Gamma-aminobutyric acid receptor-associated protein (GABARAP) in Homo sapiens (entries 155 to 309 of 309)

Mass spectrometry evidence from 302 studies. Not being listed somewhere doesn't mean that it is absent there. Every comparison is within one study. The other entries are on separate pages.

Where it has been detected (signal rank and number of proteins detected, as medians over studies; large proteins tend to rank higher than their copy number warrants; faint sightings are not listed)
  prefrontal cortex	#4200 of 8500 (1 study)
  LS180 cells	#4700 of 11000 (1 study)
  NALM-6 cells	#4100 of 8100 (1 study)
  patient-derived tumoroids	#3700 of 6600 (1 study)
  primary hepatocytes	#3400 of 5400 (2 studies, 3100 to 3700)
  SW620 cells	#3700 of 6500 (1 study)
  MEG-01 cells	#3900 of 7300 (2 studies, 3700 to 4200)
  HMC3 cells	#4200 of 8100 (2 studies, 2700 to 5600)
  A549-ACE2 cells (Homo sapiens with Severe acute respiratory syndrome coronavirus 2)	#3300 of 5200 (1 study)
  umbilical vein endothelial cells	#3700 of 6200 (2 studies, 3300 to 4100)
  pericytes (Homo sapiens with Human immunodeficiency virus 1 with Severe acute respiratory syndrome coronavirus 2)	#3700 of 6500 (1 study)
  HaCaT cells	#3500 of 5800 (1 study)
  SK-MEL-2 cells	#3800 of 6600 (1 study)
  HAP1 cells	#4000 of 7200 (5 studies, 2000 to 4700)
  BT-474 cells	#3400 of 5400 (2 studies, 2900 to 4000)
  MOLM-13 cells	#3600 of 5800 (1 study)
  induced pluripotent stem cells	#4200 of 8100 (3 studies, 4000 to 5100)
  MRC-5 cells	#3600 of 5900 (1 study)
  SK-OV-3 cells	#3300 of 4800 (1 study)
  LS174T cells	#3800 of 6000 (1 study)
  22Rv1 cells	#4100 of 7000 (2 studies, 3500 to 4700)
  kidney tubular epithelial cells	#4700 of 9200 (1 study)
  SKOV3-IP1 cells	#3900 of 6300 (1 study)
  organotypic epidermis	#4000 of 6700 (1 study)
  HaCaT cells (Homo sapiens with Human alphaherpesvirus 1)	#3700 of 5800 (1 study)
  HCT116 cells	#3900 of 6300 (5 studies, 2500 to 4700)
  MDA-MB-468 cells	#5100 of 11000 (1 study)
  OV81.2 cells	#4200 of 7200 (1 study)
  HFFF2 cells (Homo sapiens with Human betaherpesvirus 5)	#4200 of 6800 (1 study)
  H460 cells	#4100 of 6500 (1 study)
  iPSC-derived macrophages	#4900 of 9100 (1 study)
  luminal progenitor cells	#3900 of 5800 (1 study)
  U1 cells (Homo sapiens with Human immunodeficiency virus 1)	#4100 of 6400 (1 study)
  OV231 cells	#4300 of 7200 (1 study)
  cervical squamous cell carcinoma cells	#4100 of 6300 (1 study)
  PC-3 cells	#4200 of 6900 (3 studies, 1800 to 5900)
  MCF7 and T47D cells	#4400 of 7400 (1 study)
  T-REx-293 cells	#4900 of 8900 (1 study)
  breast	#4000 of 5900 (1 study)
  LPS141 cells	#4200 of 6600 (1 study)
  A2780 cells	#4500 of 7300 (1 study)
  MEL202 R625G-DEG cells	#4700 of 7900 (1 study)
  head and neck squamous cell carcinoma tumor	#5100 of 9200 (1 study)
  LNCaP cells	#4600 of 7700 (2 studies, 4200 to 5100)
  MD55A3 cells	#4600 of 7700 (1 study)
  SNU-423 cells	#4300 of 6600 (1 study)
  pancreatic tumor	#4600 of 7600 (1 study)
  pancreatic neuroendocrine neoplasm	#4400 of 7000 (1 study)
  MIA PaCa-2 cells	#4600 of 7300 (2 studies, 3800 to 5400)
  cultured adipocytes	#4200 of 6000 (1 study)
  1BR3-hTERT cells	#4600 of 7400 (1 study)
  ARPE-19 cells	#5000 of 8300 (1 study)
  LM2 cells	#4700 of 7400 (1 study)
  retinal pigment epithelium	#4600 of 7100 (1 study)
  colon organoids	#4800 of 7500 (1 study)
  mesangial cells	#4700 of 6800 (1 study)
  OECM-1 cells	#4600 of 6700 (1 study)
  A549-hACE2 cells	#4700 of 6700 (1 study)
  EBC-1 cells	#4800 of 7100 (1 study)
  A549-hACE2 cells (Homo sapiens with Severe acute respiratory syndrome coronavirus 2)	#4700 of 6700 (1 study)
  iPSC-derived retinal pigment epithelium	#5000 of 7600 (1 study)
  NCI-H660 cells	#5700 of 9500 (1 study)
  trophectoderm-like cells	#5400 of 8600 (1 study)
  COR-L24 cells	#5500 of 8500 (1 study)
  TT cells	#5500 of 8100 (1 study)
  Merkel cell carcinoma xenograft tumor (Homo sapiens with Mus musculus)	#6500 of 11000 (1 study)

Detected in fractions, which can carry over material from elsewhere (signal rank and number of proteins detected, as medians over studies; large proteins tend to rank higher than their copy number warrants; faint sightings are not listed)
  SW480 cells, culture medium	#330 of 5100 (1 study)
  HEK293T cells, lysosomes	#430 of 2600 (1 study)
  HEK293T cells, extracellular vesicles	#710 of 2500 (1 study)
  ARPE-19 cells, late endosomes	#720 of 2400 (1 study)
  spinal cord, synaptoneurosomes	#1200 of 5500 (1 study)
  IMR-90 cells, soluble fraction	#1400 of 7100 (1 study)
  IMR-90 cells, insoluble fraction	#1500 of 7300 (1 study)
  A549 cells, late endosomes (Homo sapiens with Influenza A virus)	#1700 of 7200 (1 study)
  engineered vascular tissue, soluble extract	#1900 of 8100 (1 study)
  engineered vascular tissue, ECM-enriched extract (guanidine)	#2200 of 7800 (1 study)

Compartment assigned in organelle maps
  cytosol	U2OS cells, NCI-H1568 cells, NCI-H2009 cells, SGBS preadipocytes
  cytosol, including cytoskeleton	HCC827 cells, NCI-H322 cells, U251 cells

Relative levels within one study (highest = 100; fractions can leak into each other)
  BT-549 cells 100, HCC1569 cells 52, MCF7 cells 46, LCC2 cells 46, down to HCC1187 cells 26
  PL-21 cells 100, SIG-M5 cells 100, MOLM-13 cells 91, MV4-11 cells 84, down to ME-1 cells 10
  Kasumi-2 cells 100, REH cells 88, NALM-16 cells 78, KARPAS-45 cells 78, down to ALL-PO cells 42
  Jurkat cells 100, HEK293T cells 51, CAL-33 cells 40, SK-N-AS cells 28
  NCI-H1975 cells 100, BLM cells 93, Jurkat cells 83, MCF7 cells 65, down to NCI-H2030 cells 31
  Panc 10.05 cells 100, PANC-1 cells 31, AsPC-1 cells 30, SW1990 cells 15, down to HPAC cells 2
  Huh7 cells 100, Hep3B cells 58, SNU-182 cells 52, HLF cells 49, down to PH5CH-LTm cells 16
  NOMO-1 cells 100, MOLM-16 cells 45, K562 cells 32

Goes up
  NS1 G184R vs NS1 G184 virus (dsRNA-binding mutant, F103/M106 background) — human A549 cells — 1.9x (n=6)
  UNC0642 vs DMSO, SARS-CoV-2 infected — human A549-hACE2 cells — 1.4x (n=2)
  3 µM Compound X (18 h) vs DMSO vehicle — primary human intrahepatic cholangiocytes grown in culture — 1.8x (n=3)
  Torin plus ATR inhibitor vs Torin alone — cultured human cells (FamC set) — 6.9x (n=4)
  Torin plus ATR inhibitor vs Torin alone — cultured human cells (FamB set) — 4.5x (n=4)
  Q-VD-OPh vs DMSO vehicle — normal human epidermal keratinocytes cultured from neonatal foreskin — 3.5x (n=3)
  10 mM FAC vs untreated — human Huh7 hepatoma cells — 1.7x (n=4)
  10 mM FAC with copper vs untreated — human Huh7 hepatoma cells — 1.8x (n=4)
  ATG12 knockout vs wild type — day-12 induced neurons derived from human H9 embryonic stem cells — 2.5x (n=4)
  day 10 of neuronal differentiation vs undifferentiated iPSCs — human KOLF2.1J iPSCs differentiated into neurons in culture — 3.2x (n=5)
  day 14 of neuronal differentiation vs undifferentiated iPSCs — human KOLF2.1J iPSCs differentiated into neurons in culture — 2.7x (n=5)
  day 21 of neuronal differentiation vs undifferentiated iPSCs — human KOLF2.1J iPSCs differentiated into neurons in culture — 2.2x (n=5)
  MYLIP knockdown vs non-targeting control — lysosomes isolated by Lyso-IP from human K562 CRISPRi cells (total lysosomal extract) — 1.9x (n=3)
  ATP6V1E1 knockdown vs non-targeting control — lysosomes isolated by Lyso-IP from human K562 CRISPRi cells (total lysosomal extract) — 7x (n=3)
  imatinib-resistant ImR vs parental K562, both drug-free — human K562 chronic myeloid leukemia cells and their imatinib-resistant derivative ImR — 2.1x (n=4)
  PLXNB2 siRNA knockdown vs control siRNA, both as clusters — human MDA-MB-231 breast cancer cells — 1.5x (n=3)
  cisplatin-resistant vs cisplatin-sensitive — human MDA-MB-231 triple-negative breast cancer cells — 1.6x (n=3)
  day 10 vs day 1 of differentiation, without IGF1 — primary human myotubes differentiated in culture from skeletal muscle myoblasts in serum-free medium — 1.5x (n=4)
  BCL2 inhibitor (72 h) vs DMSO — human high-grade serous ovarian cancer cells — 1.7x (n=3)
  day 8 vs day 0 of neuronal induction, 2D culture — human ReNcell neural stem cells differentiated into neurons — 1.4x (n=2)
  day 18 vs day 0 of neuronal induction, 2D culture — human ReNcell neural stem cells differentiated into neurons — 1.3x (n=2)
  CDS2 knockout vs control sgRNA — human SK-MEL-2 melanoma cells — 1.9x (n=4)
  chloroquine vs untreated — small extracellular vesicles from human triple-negative breast cancer cells — 2.2x (n=3)
  chloroquine vs untreated, both in MAP1LC3B knockout — small extracellular vesicles from human triple-negative breast cancer cells — 2.5x (n=2)
  1 nM R1881 for 28 h vs DMSO — human VCaP prostate cancer cells after 2 days in hormone-deprived medium — 2.8x (n=3)
  reconditioning with whole blood vs decellularized — tissue-engineered human veins — 2.5x (n=15)

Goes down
  3D culture vs 2D adherent culture, control shGFP cells — human A673 Ewing sarcoma cells — 1.3x (n=3)
  COVID-19 patients vs healthy controls — high-abundance-protein-depleted serum from adult humans — 1.4x (n=7)
  SARS-CoV infection vs mock, both vehicle-treated — primary normal human bronchial epithelial cells (NHBE) grown in culture — 2.1x (n=6)
  SARS-CoV-2 infection vs mock, both vehicle-treated — primary normal human bronchial epithelial cells (NHBE) grown in culture — 2.8x (n=6)
  PCM554 vs control — human colon cancer epithelial cells in culture — 1.8x (n=3)
  interferon gamma (600 ng/ml, 48 h) vs DMSO vehicle control — colorectal cancer patient-derived organoid cells expanded in culture — 1.8x (n=3)
  Torin vs DMSO — cultured human cells (FamC set) — 2.3x (n=4)
  doxycycline-induced EWSR1-FLI1 knockdown vs untreated — human EW-1 Ewing sarcoma cells with doxycycline-inducible EWSR1-FLI1 shRNA — 2x (n=3)
  gefitinib-resistant HCC827/GR vs parental HCC827 — human HCC827 lung adenocarcinoma cells — 1.8x (n=3)
  BI03058451 (1 µM, 24 h) vs DMSO — human HEK293 cells — 2.4x (n=3)
  cycloheximide (100 µg/ml, 24 h) vs DMSO — human HEK293 cells — 2.7x (n=3)
  CC-885 (1 µM, 24 h) vs DMSO — human HEK293 cells — 2.3x (n=3)
  narciclasine (24 h) vs DMSO — human HMC3 microglial cells — 1.9x (n=3)
  Torin2 (24 h) vs DMSO — human HMC3 microglial cells — 1.8x (n=3)
  25 µM mitragynine (24 h) vs DMSO vehicle — human HT-29 colorectal adenocarcinoma cells — 2.2x (n=5)
  iPSC 201B7 vs parental dermal fibroblasts — human induced pluripotent stem cells 201B7 vs human dermal fibroblasts HDF1388 in culture — 2.6x (n=3)
  passage 0 vs day 17 of differentiation — human induced pluripotent stem cells differentiated into keratinocytes in culture — 2x (n=5)
  compound T (48 h) vs DMSO — human LNCaP cells — 1.6x (n=3)
  IFN-γ (24 h) vs no IFN-γ, both with negative control siRNA — human NCI-H1944 lung adenocarcinoma cells — 1.3x (n=3)
  IFN-γ (24 h) vs no IFN-γ, both with PTP4A1 siRNA — human NCI-H1944 lung adenocarcinoma cells — 1.3x (n=3)
  CDS2 knockout vs control sgRNA — human NCI-H2030 lung cancer cells — 1.7x (n=4)
  day 18 vs day 0 of neuronal induction, 3D culture — human ReNcell neural stem cells differentiated into neurons — 1.3x (n=2)
  10 µM TCBPS vs DMSO (8 days) — in vitro differentiated human SGBS adipocytes — 1.6x (n=4)
  DON vs untreated — human U937 promonocytic cells — 1.5x (n=3)
  DON plus prostratin vs untreated — human U937 promonocytic cells — 1.5x (n=3)
  aging vs control — human WI-38 fibroblast cells — 2.7x

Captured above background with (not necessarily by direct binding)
  p62 pull-down vs IgG control, untreated cells — anti-p62 immunoprecipitates from human A549 cells vs IgG control immunoprecipitates from human A549 cells — quantified only in p62 IP untreated (n=4)
  APEX2-ULK1 vs APEX2 alone, both with non-targeting siRNA — APEX2 proximity-labelling streptavidin pull-downs from human HEK293 Flp-In T-REx cells — quantified only in APEX2-ULK1, control siRNA (n=3)
  APEX2-ULK1 vs APEX2 alone, both with FIP200 siRNA — APEX2 proximity-labelling streptavidin pull-downs from human HEK293 Flp-In T-REx cells — 5.7x (n=3)
  FAM134C homodimer pull-down vs Venus fragments alone — anti-GFP pull-downs from human HEK293T cells transiently expressing split-Venus fragments — 3.4x (n=3)
  FAM134B BiCAP pull-down vs control vector pull-down — anti-GFP BiCAP pull-downs from human HEK293T cells co-expressing V1 and V2 constructs — 160x (n=3)
  FAM134B BiCAP pull-down vs control vector pull-down, both with Torin 1 — anti-GFP BiCAP pull-downs from human HEK293T cells co-expressing V1 and V2 constructs — 150x (n=3)
  SFB-FAM134B pull-down vs SFB-empty pull-down, both with non-targeting siRNA — pull-downs of SFB-tagged proteins from human HEK293T cells — 2.4x (n=3)
  Flag-p62 pull-down vs empty vector pull-down — anti-Flag pull-downs from human HEK293T cells — quantified only in Flag-p62 (n=3)
  GFP-FAM134B pull-down vs GFP alone — anti-GFP pull-downs from human U2OS cells — quantified only in FAM134B DMSO (n=3)

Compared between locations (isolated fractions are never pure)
  late vs early endosomes, infected without amphotericin B — Homo sapiens A549 cells — 2.1x higher (n=3)
  nucleus vs cytosol, resting cells — Homo sapiens CD4+ T cells — 1.9x lower (n=3)
  membrane/organelle fraction vs cytosol, resting cells — Homo sapiens CD4+ T cells — 1.5x lower (n=3)
  cultured fibroblasts vs cultured keratinocytes — Homo sapiens — 3.8x higher (n=5)
  nuclear fraction vs cytoplasmic fraction — Homo sapiens HEK293F cells — quantified only in cytoplasm input (n=4)
  nucleus vs whole cell input — human neural stem cells — 1.6x lower (n=4)
  nucleus vs cytosol — human neural stem cells — 1.7x lower (n=4)

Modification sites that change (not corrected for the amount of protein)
  K13 GlyGly(K) remnant of ubiquitin and ISG15 conjugation (O95166): ISG15 knockdown vs control — lipid droplets isolated from oleic acid-treated, Mycobacterium tuberculosis-infected human THP-1 macrophages — quantified only in ISG15 knockdown (n=3)